**Caenorhabditis elegans Eukaryotic translation initiation factor 3 subunit F (eif-3.F) [Q18967]**

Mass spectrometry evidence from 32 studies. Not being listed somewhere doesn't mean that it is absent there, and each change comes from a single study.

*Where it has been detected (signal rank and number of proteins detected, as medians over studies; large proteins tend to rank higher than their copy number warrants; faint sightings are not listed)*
* gravid adult; no. 340 of 3400 (1 study)
* L4 larva; no. 460 of 3800 (2 studies, 400 to 510)
* embryo; no. 450 of 1900 (1 study)
* whole animal; no. 870 of 4700 (4 studies, 690 to 940)
* larva; no. 730 of 3300 (1 study)
* whole body; no. 920 of 5100 (8 studies, middle half 680 to 1500)
* young adult; no. 780 of 3000 (4 studies, 670 to 1400)
* gonad; no. 720 of 2500 (1 study)
* adult worm; no. 660 of 2100 (1 study)
* whole organism; no. 1200 of 4100 (6 studies, 620 to 2400)
* dauer larva; no. 1100 of 3100 (1 study)
* intestine; no. 1100 of 2100 (1 study)
* whole worm; no. 920 of 1400 (1 study)

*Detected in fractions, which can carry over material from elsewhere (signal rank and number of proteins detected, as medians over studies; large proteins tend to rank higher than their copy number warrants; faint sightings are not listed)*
* L4 larva, mitochondria; no. 220 of 5900 (1 study)
* whole animal, insoluble fraction; no. 580 of 3900 (1 study)
* whole-animal lysate, insoluble fraction; no. 680 of 2700 (1 study)
* whole-animal lysate, soluble fraction; no. 1000 of 4000 (1 study)

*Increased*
* insoluble fraction of lysate from non-synchronized hsp-17 deletion Caenorhabditis elegans heated at 37 °C | added Sip1 vs no added chaperone | 1.6× (n=4)

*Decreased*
* soluble fraction of lysate from non-synchronized hsp-17 deletion Caenorhabditis elegans heated at 37 °C | added Sip1 vs no added chaperone | 1.9× (n=4)

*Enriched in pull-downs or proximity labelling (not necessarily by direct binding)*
* immunoprecipitates from wild-type Caenorhabditis elegans at day 5 of adulthood | anti-Lys48-linked polyubiquitin IP vs anti-FLAG control IP | 17× (n=3)
* TurboID proximity-labelling pull-downs from adult Caenorhabditis elegans | TurboID::PRG-1 pull-down vs TurboID::PIE-1 3'UTR control | 5.2× (n=3)

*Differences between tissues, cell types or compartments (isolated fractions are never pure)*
* Caenorhabditis elegans | gonad vs intestine, single-worm tissue | 1.9× higher (n=6)
* Caenorhabditis elegans | gonad vs intestine, tissue pooled from five worms | 1.5× higher (n=4)
* Caenorhabditis elegans | gonad vs intestine | 7.1× higher (n=3)